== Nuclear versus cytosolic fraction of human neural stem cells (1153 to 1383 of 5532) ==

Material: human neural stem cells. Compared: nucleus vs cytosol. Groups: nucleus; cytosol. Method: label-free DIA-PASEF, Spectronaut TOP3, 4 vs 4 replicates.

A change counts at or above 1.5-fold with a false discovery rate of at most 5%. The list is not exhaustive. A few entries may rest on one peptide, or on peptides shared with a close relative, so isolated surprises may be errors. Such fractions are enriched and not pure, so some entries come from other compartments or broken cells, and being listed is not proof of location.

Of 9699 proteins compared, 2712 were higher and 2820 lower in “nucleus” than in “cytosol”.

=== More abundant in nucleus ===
MTA3 Metastasis-associated protein MTA3 [5.5-fold, 4/4 agree]
PPIG Peptidyl-prolyl cis-trans isomerase G [5.5-fold, 4/4 agree]
PKNOX1 Homeobox protein PKNOX1 [5.5-fold, 4/4 agree]
JAM2 Junctional adhesion molecule B [5.5-fold, 4/4 agree]
SMC6 Structural maintenance of chromosomes protein 6 [5.5-fold, 4/4 agree]
SIX4 Homeobox protein SIX4 [5.5-fold, 4/4 agree]
EEIG1 Early estrogen-induced gene 1 protein [5.4-fold, 3/3 agree]
ACTL6A Actin-like protein 6A [5.4-fold, 4/4 agree]
NUP42 Nucleoporin NUP42 [5.4-fold, 4/4 agree]
ZBTB48 Zinc finger and BTB domain-containing protein 48 [5.4-fold, 4/4 agree]
ANAPC10 Anaphase-promoting complex subunit 10 [5.4-fold, 4/4 agree]
SOX11 Transcription factor SOX-11 [5.4-fold, 4/4 agree]
KHSRP Far upstream element-binding protein 2 [5.4-fold, 4/4 agree]
KDM4B Lysine-specific demethylase 4B [5.4-fold, 4/4 agree]
KDM6B Lysine-specific demethylase 6B [5.4-fold, 4/4 agree]
SMCHD1 Structural maintenance of chromosomes flexible hinge domain-containing protein 1 [5.4-fold, 4/4 agree]
DAPK3 Death-associated protein kinase 3 [5.4-fold, 4/4 agree]
SALL3 Sal-like protein 3 [5.4-fold, 4/4 agree]
RBM15B Putative RNA-binding protein 15B [5.4-fold, 4/4 agree]
KANSL2 KAT8 regulatory NSL complex subunit 2 [5.4-fold, 4/4 agree]
E2F6 Transcription factor E2F6 [5.4-fold, 4/4 agree]
CAAP1 Caspase activity and apoptosis inhibitor 1 [5.4-fold, 4/4 agree]
GATAD1 GATA zinc finger domain-containing protein 1 [5.3-fold, 4/4 agree]
HDAC2 Histone deacetylase 2 [5.3-fold, 4/4 agree]
CGGBP1 CGG triplet repeat-binding protein 1 [5.3-fold, 4/4 agree]
INO80D INO80 complex subunit D [5.3-fold, 4/4 agree]
ZFX Zinc finger X-chromosomal protein [5.3-fold, 4/4 agree]
NR2F6 Nuclear receptor subfamily 2 group F member 6 [5.3-fold, 4/4 agree]
CHTOP Chromatin target of PRMT1 protein [5.3-fold, 4/4 agree]
AKAP17A A-kinase anchor protein 17A [5.3-fold, 4/4 agree]
MFAP1 Microfibrillar-associated protein 1 [5.2-fold, 4/4 agree]
ZNF581 Zinc finger protein 581 [5.2-fold, 4/4 agree]
RACGAP1 Rac GTPase-activating protein 1 [5.2-fold, 4/4 agree]
ELAVL3 ELAV-like protein 3 [5.2-fold, 4/4 agree]
HSPG2 Basement membrane-specific heparan sulfate proteoglycan core protein [5.2-fold, 4/4 agree]
ZNHIT1 Zinc finger HIT domain-containing protein 1 [5.2-fold, 4/4 agree]
SKI Ski oncogene [5.2-fold, 4/4 agree]
PBX1 Pre-B-cell leukemia transcription factor 1 [5.2-fold, 4/4 agree]
NHSL3 NHS-like protein 3 [5.2-fold, 4/4 agree]
KDM4D Lysine-specific demethylase 4D [5.2-fold, 4/4 agree]
PTGS1 Prostaglandin G/H synthase 1 [5.2-fold, 3/3 agree]
CENPF Centromere protein F [5.2-fold, 4/4 agree]
CENPL Centromere protein L [5.2-fold, 4/4 agree]
DDX27 Probable ATP-dependent RNA helicase DDX27 [5.2-fold, 4/4 agree]
NDC1 Nucleoporin NDC1 [5.2-fold, 4/4 agree]
CPSF7 Cleavage and polyadenylation specificity factor subunit 7 [5.2-fold, 4/4 agree]
PHF12 PHD finger protein 12 [5.2-fold, 4/4 agree]
NONO Non-POU domain-containing octamer-binding protein [5.1-fold, 4/4 agree]
ACTN4 Alpha-actinin-4 [5.1-fold, 4/4 agree]
TADA2A Transcriptional adapter 2-alpha [5.1-fold, 4/4 agree]
SORBS2 Sorbin and SH3 domain-containing protein 2 [5.1-fold, 4/4 agree]
RBM39 RNA-binding protein 39 [5.1-fold, 4/4 agree]
SPECC1L Cytospin-A [5.1-fold, 4/4 agree]
BGN Biglycan [5.1-fold, 2/2 agree]
DNTTIP1 Deoxynucleotidyltransferase terminal-interacting protein 1 [5.1-fold, 4/4 agree]
ZBTB2 Zinc finger and BTB domain-containing protein 2 [5-fold, 4/4 agree]
AAAS Aladin [5-fold, 4/4 agree]
ZNF35 Zinc finger protein 35 [5-fold, 4/4 agree]
ZNF346 Zinc finger protein 346 [5-fold, 4/4 agree]
SMC1A Structural maintenance of chromosomes protein 1A [5-fold, 4/4 agree]
TEX2 Testis-expressed protein 2 [5-fold, 2/2 agree]
FOXJ3 Forkhead box protein J3 [5-fold, 4/4 agree]
CTCF Transcriptional repressor CTCF [5-fold, 4/4 agree]
STAG2 Cohesin subunit SA-2 [5-fold, 4/4 agree]
MAGOHB Protein mago nashi homolog 2 [5-fold, 4/4 agree]
ATXN7L3 Ataxin-7-like protein 3 [5-fold, 4/4 agree]
HNRNPL Heterogeneous nuclear ribonucleoprotein L [5-fold, 4/4 agree]
CCDC144A Coiled-coil domain-containing protein 144A [5-fold, 4/4 agree]
CADM2 Cell adhesion molecule 2 [5-fold, 4/4 agree]
ZNF292 Zinc finger protein 292 [5-fold, 4/4 agree]
APTX Aprataxin [4.9-fold, 4/4 agree]
MPND MPN domain-containing protein [4.9-fold, 4/4 agree]
MAK16 Protein MAK16 homolog [4.9-fold, 4/4 agree]
PPP1R9B Neurabin-2 [4.9-fold, 4/4 agree]
KDM2B Lysine-specific demethylase 2B [4.9-fold, 4/4 agree]
KLHL36 Kelch-like protein 36 [4.9-fold, 4/4 agree]
IK Protein Red [4.9-fold, 4/4 agree]
MAU2 MAU2 chromatid cohesion factor homolog [4.9-fold, 4/4 agree]
USP42 Ubiquitin carboxyl-terminal hydrolase 42 [4.9-fold, 4/4 agree]
RFX7 DNA-binding protein RFX7 [4.9-fold, 4/4 agree]
FUBP1 Far upstream element-binding protein 1 [4.9-fold, 4/4 agree]
TENM1 Teneurin-1 [4.9-fold, 2/2 agree]
KAT8 Histone acetyltransferase KAT8 [4.9-fold, 4/4 agree]
MBD1 Methyl-CpG-binding domain protein 1 [4.9-fold, 4/4 agree]
WDR3 WD repeat-containing protein 3 [4.8-fold, 4/4 agree]
ZNF3 Zinc finger protein 3 [4.8-fold, 4/4 agree]
PIMREG Protein PIMREG [4.8-fold, 4/4 agree]
KIF2C Kinesin-like protein KIF2C [4.8-fold, 4/4 agree]
HNRNPH3 Heterogeneous nuclear ribonucleoprotein H3 [4.8-fold, 4/4 agree]
MND1 Meiotic nuclear division protein 1 homolog [4.8-fold, 4/4 agree]
NINJ1 Ninjurin-1 [4.8-fold, 3/3 agree]
TET1 Methylcytosine dioxygenase TET1 [4.8-fold, 4/4 agree]
JADE3 Protein Jade-3 [4.8-fold, 4/4 agree]
TIGD4 Tigger transposable element-derived protein 4 [4.8-fold, 4/4 agree]
KIF24 Kinesin-like protein KIF24 [4.8-fold, 4/4 agree]
EED Polycomb protein EED [4.8-fold, 4/4 agree]
NFAT5 Nuclear factor of activated T-cells 5 [4.8-fold, 4/4 agree]
CELF1 CUGBP Elav-like family member 1 [4.8-fold, 4/4 agree]
TCERG1 Transcription elongation regulator 1 [4.8-fold, 4/4 agree]
ZZZ3 ZZ-type zinc finger-containing protein 3 [4.8-fold, 4/4 agree]
SOX3 Transcription factor SOX-3 [4.8-fold, 4/4 agree]
LEMD3 Inner nuclear membrane protein Man1 [4.8-fold, 4/4 agree]
NR2C1 Nuclear receptor subfamily 2 group C member 1 [4.8-fold, 4/4 agree]
CENPN Centromere protein N [4.8-fold, 4/4 agree]
RBM12B RNA-binding protein 12B [4.8-fold, 4/4 agree]
ELF2 ETS-related transcription factor Elf-2 [4.8-fold, 4/4 agree]
PES1 Pescadillo homolog [4.8-fold, 4/4 agree]
CHD3 Chromodomain-helicase-DNA-binding protein 3 [4.8-fold, 4/4 agree]
UTP6 U3 small nucleolar RNA-associated protein 6 homolog [4.8-fold, 4/4 agree]
ATXN7L2 Ataxin-7-like protein 2 [4.8-fold, 4/4 agree]
MORC3 MORC family CW-type zinc finger protein 3 [4.8-fold, 4/4 agree]
EMSY BRCA2-interacting transcriptional repressor EMSY [4.7-fold, 4/4 agree]
CELF5 CUGBP Elav-like family member 5 [4.7-fold, 4/4 agree]
SUGP1 SURP and G-patch domain-containing protein 1 [4.7-fold, 4/4 agree]
NOL7 U3 small nucleolar RNA-associated protein NOL7 [4.7-fold, 4/4 agree]

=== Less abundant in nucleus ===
AACS Acetoacetyl-CoA synthetase [3.8-fold, 4/4 agree]
RIMOC1 RAB7A-interacting MON1-CCZ1 complex subunit 1 [3.8-fold, 4/4 agree]
ATPAF2 ATP synthase mitochondrial F1 complex assembly factor 2 [3.8-fold, 4/4 agree]
TPD52 Tumor protein D52 [3.8-fold, 4/4 agree]
CRMP1 Dihydropyrimidinase-related protein 1 [3.8-fold, 4/4 agree]
NCOA2 Nuclear receptor coactivator 2 [3.8-fold, 4/4 agree]
UBE2G1 Ubiquitin-conjugating enzyme E2 G1 [3.8-fold, 4/4 agree]
FNTA Protein farnesyltransferase/geranylgeranyltransferase type-1 subunit alpha [3.8-fold, 4/4 agree]
CTSZ Cathepsin Z [3.8-fold, 4/4 agree]
MPST 3-mercaptopyruvate sulfurtransferase [3.8-fold, 4/4 agree]
LTN1 E3 ubiquitin-protein ligase listerin [3.8-fold, 4/4 agree]
AKR1A1 Aldo-keto reductase family 1 member A1 [3.8-fold, 4/4 agree]
UBE2L6 Ubiquitin/ISG15-conjugating enzyme E2 L6 [3.8-fold, 4/4 agree]
TM4SF4 Transmembrane 4 L6 family member 4 [3.8-fold, 4/4 agree]
UBE2K Ubiquitin-conjugating enzyme E2 K [3.8-fold, 4/4 agree]
PRDX2 Peroxiredoxin-2 [3.8-fold, 4/4 agree]
HSP90AA1 Heat shock protein HSP 90-alpha [3.8-fold, 4/4 agree]
ENO2 Gamma-enolase [3.8-fold, 4/4 agree]
ARL3 ADP-ribosylation factor-like protein 3 [3.8-fold, 4/4 agree]
RBP1 Retinol-binding protein 1 [3.8-fold, 4/4 agree]
NPEPPS Puromycin-sensitive aminopeptidase [3.8-fold, 4/4 agree]
MALT1 Mucosa-associated lymphoid tissue lymphoma translocation protein 1 [3.8-fold, 4/4 agree]
PPP4R1 Serine/threonine-protein phosphatase 4 regulatory subunit 1 [3.8-fold, 4/4 agree]
TBKBP1 TANK-binding kinase 1-binding protein 1 [3.8-fold, 2/2 agree]
NT5DC1 5'-nucleotidase domain-containing protein 1 [3.8-fold, 4/4 agree]
RABEP1 Rab GTPase-binding effector protein 1 [3.8-fold, 4/4 agree]
ATXN10 Ataxin-10 [3.8-fold, 4/4 agree]
SCYL3 Protein-associating with the carboxyl-terminal domain of ezrin [3.8-fold, 4/4 agree]
HGH1 Protein HGH1 homolog [3.8-fold, 4/4 agree]
VPS29 Vacuolar protein sorting-associated protein 29 [3.8-fold, 4/4 agree]
QTRT2 Queuine tRNA-ribosyltransferase accessory subunit 2 [3.8-fold, 4/4 agree]
GSTP1 Glutathione S-transferase P [3.8-fold, 4/4 agree]
LRRC20 Leucine-rich repeat-containing protein 20 [3.8-fold, 4/4 agree]
ARMC6 Armadillo repeat-containing protein 6 [3.8-fold, 4/4 agree]
MAGED2 Melanoma-associated antigen D2 [3.7-fold, 4/4 agree]
FAM118B Protein FAM118B [3.7-fold, 4/4 agree]
SNX1 Sorting nexin-1 [3.7-fold, 4/4 agree]
COASY Bifunctional coenzyme A synthase [3.7-fold, 4/4 agree]
HDDC3 Guanosine-3',5'-bis(diphosphate) 3'-pyrophosphohydrolase MESH1 [3.7-fold, 4/4 agree]
ACO2 Aconitate hydratase, mitochondrial [3.7-fold, 4/4 agree]
NUDCD2 NudC domain-containing protein 2 [3.7-fold, 4/4 agree]
IDI1 Isopentenyl-diphosphate Delta-isomerase 1 [3.7-fold, 4/4 agree]
IDH3B Isocitrate dehydrogenase [NAD] subunit beta, mitochondrial [3.7-fold, 4/4 agree]
CAPN2 Calpain-2 catalytic subunit [3.7-fold, 4/4 agree]
LYPLA2 Acyl-protein thioesterase 2 [3.7-fold, 4/4 agree]
LZIC Protein LZIC [3.7-fold, 4/4 agree]
CUX2 Homeobox protein cut-like 2 [3.7-fold, 4/4 agree]
HAGH Hydroxyacylglutathione hydrolase, mitochondrial [3.7-fold, 4/4 agree]
ALDH6A1 Methylmalonate-semialdehyde/malonate-semialdehyde dehydrogenase [acylating], mitochondrial [3.7-fold, 4/4 agree]
AKAP12 A-kinase anchor protein 12 [3.7-fold, 4/4 agree]
GORASP2 Golgi reassembly-stacking protein 2 [3.7-fold, 4/4 agree]
AK2 Adenylate kinase 2, mitochondrial [3.7-fold, 4/4 agree]
AAGAB Alpha- and gamma-adaptin-binding protein p34 [3.7-fold, 4/4 agree]
DLGAP4 Disks large-associated protein 4 [3.7-fold, 4/4 agree]
ADPRS ADP-ribosylhydrolase ARH3 [3.7-fold, 4/4 agree]
ENO3 Beta-enolase [3.7-fold, 4/4 agree]
UBA3 NEDD8-activating enzyme E1 catalytic subunit [3.7-fold, 4/4 agree]
PITPNC1 Cytoplasmic phosphatidylinositol transfer protein 1 [3.7-fold, 2/2 agree]
CSTB Cystatin-B [3.7-fold, 4/4 agree]
GALE UDP-glucose 4-epimerase [3.7-fold, 4/4 agree]
PPP1R7 Protein phosphatase 1 regulatory subunit 7 [3.7-fold, 4/4 agree]
OTULIN Ubiquitin thioesterase otulin [3.7-fold, 4/4 agree]
PTPA Serine/threonine-protein phosphatase 2A activator [3.7-fold, 4/4 agree]
PPM1E Protein phosphatase 1E [3.7-fold, 4/4 agree]
CTH Cystathionine gamma-lyase [3.7-fold, 4/4 agree]
PSMD14 26S proteasome non-ATPase regulatory subunit 14 [3.7-fold, 4/4 agree]
DPP9 Dipeptidyl peptidase 9 [3.7-fold, 4/4 agree]
PLIN3 Perilipin-3 [3.7-fold, 4/4 agree]
RPL27A Large ribosomal subunit protein uL15 [3.7-fold, 4/4 agree]
HSPE1 10 kDa heat shock protein, mitochondrial [3.7-fold, 4/4 agree]
ALDH5A1 Succinate-semialdehyde dehydrogenase, mitochondrial [3.7-fold, 4/4 agree]
DIABLO Diablo IAP-binding mitochondrial protein [3.7-fold, 4/4 agree]
HLCS Biotin--protein ligase [3.7-fold, 4/4 agree]
THG1L Probable tRNA(His) guanylyltransferase [3.7-fold, 4/4 agree]
QRSL1 Glutamyl-tRNA(Gln) amidotransferase subunit A, mitochondrial [3.7-fold, 4/4 agree]
CBFB Core-binding factor subunit beta [3.7-fold, 4/4 agree]
PUS7 Pseudouridylate synthase 7 homolog [3.7-fold, 4/4 agree]
MCM6 DNA replication licensing factor MCM6 [3.7-fold, 4/4 agree]
MOCS3 Adenylyltransferase and sulfurtransferase MOCS3 [3.7-fold, 4/4 agree]
IARS1 Isoleucine--tRNA ligase, cytoplasmic [3.7-fold, 4/4 agree]
RGL2 Ral guanine nucleotide dissociation stimulator-like 2 [3.7-fold, 4/4 agree]
LGMN Legumain [3.7-fold, 4/4 agree]
UBA1 Ubiquitin-like modifier-activating enzyme 1 [3.7-fold, 4/4 agree]
MAP2K2 Dual specificity mitogen-activated protein kinase kinase 2 [3.7-fold, 4/4 agree]
GET4 Golgi to ER traffic protein 4 homolog [3.7-fold, 4/4 agree]
PHKG2 Phosphorylase b kinase gamma catalytic chain, liver/testis isoform [3.7-fold, 4/4 agree]
IDH3A Isocitrate dehydrogenase [NAD] subunit alpha, mitochondrial [3.7-fold, 4/4 agree]
TXNDC17 Thioredoxin domain-containing protein 17 [3.7-fold, 4/4 agree]
GINS1 DNA replication complex GINS protein PSF1 [3.7-fold, 4/4 agree]
MCM4 DNA replication licensing factor MCM4 [3.7-fold, 4/4 agree]
CIAO1 Probable cytosolic iron-sulfur protein assembly protein CIAO1 [3.7-fold, 4/4 agree]
IPO13 Importin-13 [3.6-fold, 3/3 agree]
UCHL1 Ubiquitin carboxyl-terminal hydrolase isozyme L1 [3.6-fold, 4/4 agree]
IAH1 Isoamyl acetate-hydrolyzing esterase 1 homolog [3.6-fold, 4/4 agree]
ARIH2 E3 ubiquitin-protein ligase ARIH2 [3.6-fold, 4/4 agree]
CHUK Inhibitor of nuclear factor kappa-B kinase subunit alpha [3.6-fold, 4/4 agree]
USP9X Ubiquitin carboxyl-terminal hydrolase 9X [3.6-fold, 4/4 agree]
UMPS Uridine 5'-monophosphate synthase [3.6-fold, 4/4 agree]
USP24 Ubiquitin carboxyl-terminal hydrolase 24 [3.6-fold, 4/4 agree]
WNK1 Serine/threonine-protein kinase WNK1 [3.6-fold, 4/4 agree]
MIX23 Protein MIX23 [3.6-fold, 4/4 agree]
JPT2 Jupiter microtubule associated homolog 2 [3.6-fold, 4/4 agree]
NLN Neurolysin, mitochondrial [3.6-fold, 4/4 agree]
NUDT11 Diphosphoinositol polyphosphate phosphohydrolase 3-beta [3.6-fold, 4/4 agree]
PTGR1 Prostaglandin reductase 1 [3.6-fold, 4/4 agree]
PSMC2 26S proteasome regulatory subunit 7 [3.6-fold, 4/4 agree]
PSMA6 Proteasome subunit alpha type-6 [3.6-fold, 4/4 agree]
PAPOLA Poly(A) polymerase alpha [3.6-fold, 4/4 agree]
RABGGTA Geranylgeranyl transferase type-2 subunit alpha [3.6-fold, 4/4 agree]
WDR4 tRNA (guanine-N(7)-)-methyltransferase non-catalytic subunit WDR4 [3.6-fold, 4/4 agree]
PSMB7 Proteasome subunit beta type-7 [3.6-fold, 4/4 agree]
OPA1 Dynamin-like GTPase OPA1, mitochondrial [3.6-fold, 4/4 agree]
ECI1 Enoyl-CoA delta isomerase 1, mitochondrial [3.6-fold, 4/4 agree]
PHGDH D-3-phosphoglycerate dehydrogenase [3.6-fold, 4/4 agree]
TBCA Tubulin-specific chaperone A [3.6-fold, 4/4 agree]
RPAP1 RNA polymerase II-associated protein 1 [3.6-fold, 4/4 agree]